p-Coumaric acid

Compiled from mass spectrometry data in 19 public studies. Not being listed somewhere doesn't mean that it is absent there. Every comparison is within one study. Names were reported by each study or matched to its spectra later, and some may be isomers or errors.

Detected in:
• feces (Mus musculus)	3 studies
• urine (Mus musculus with Clostridium sporogenes)	2 studies
• blood plasma (Bos taurus)	1 study
• uterine fluid (Bos taurus)	1 study
• fruit (Eriobotrya japonica)	1 study
• blood serum (Homo sapiens)	1 study
• urine (Homo sapiens)	1 study
• feces (Homo sapiens)	1 study
• cecal contents (Mus musculus with Clostridium sporogenes)	1 study
• feces (Mus musculus with Clostridium sporogenes)	1 study
• blood serum (Mus musculus)	1 study
• urine (Mus musculus)	1 study
• cecal contents (Mus musculus)	1 study
• cecal contents (Mus musculus with Bacteroides thetaiotaomicron with Collinsella aerofaciens with Eubacterium rectale with Parabacteroides distasonis with Edwardsiella tarda)	1 study
• cecal contents (Mus musculus with Bacteroides thetaiotaomicron with Collinsella aerofaciens with Eubacterium rectale with Parabacteroides distasonis with Edwardsiella tarda with Clostridium sporogenes)	1 study
• feces (Mus musculus with Bacteroides thetaiotaomicron with Collinsella aerofaciens with Eubacterium rectale with Parabacteroides distasonis with Edwardsiella tarda)	1 study
• feces (Mus musculus with Bacteroides thetaiotaomicron with Collinsella aerofaciens with Eubacterium rectale with Parabacteroides distasonis with Edwardsiella tarda with Clostridium sporogenes)	1 study
• urine (Mus musculus with Bacteroides thetaiotaomicron)	1 study
• urine (Mus musculus with Anaerostipes sp.)	1 study
• urine (Mus musculus with Citrobacter portucalensis)	1 study
• whole plant (Oryza sativa)	1 study
• leaf (Oryza sativa)	1 study
• leaf (Panicum maximum)	1 study
• urine (Rattus norvegicus)	1 study
• plant tissue (Zea mays)	1 study
• leaf (Zea mays with Cochliobolus heterostrophus)	1 study
• feces (microbial community with Canis lupus familiaris)	1 study

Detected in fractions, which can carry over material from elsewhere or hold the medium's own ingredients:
• reactor water, culture medium (microbial community)	1 study

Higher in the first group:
• serum of adult mice; chronic 5% CCl4 vs olive oil control: 3.5x (n=6)
• serum of adult mice; chronic 10% CCl4 vs olive oil control: 6.7x (n=6)
• cecal contents of adult male Swiss Webster mice; five-member bacterial community vs germ-free: 2.3x (n=9)
• cecal contents of adult male Swiss Webster mice; six-member bacterial community vs germ-free: 3.7x (n=9)
• feces of adult male Swiss Webster mice; six-member bacterial community vs germ-free: 4.2x (n=3)
• fruit flesh of loquat cultivars; white-fleshed vs orange-fleshed cultivars: 1.9x (n=7)
• leaves of 14-day-old maize plants; Cochliobolus heterostrophus inoculation vs mock, both at 28°C: 110x (n=6)
• leaves of 14-day-old maize plants; Cochliobolus heterostrophus inoculation vs mock, both after heat stress and return to 28°C: 33x (n=4)
• urine of adult male Swiss Webster mice; conventional microbiota vs germ-free: 2x (n=3)
• urine of adult male Swiss Webster mice; Clostridium sporogenes mono-colonization vs germ-free: 6.4x (n=3)

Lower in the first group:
• urine of germ-free Swiss Webster mice mono-colonized with Clostridium sporogenes; fldC mutant vs wild-type Clostridium sporogenes colonization: 3.4x (n=3)
• urine of patients with lung cancer; last week before death vs more than 12 weeks before death: 3.1x (n=26)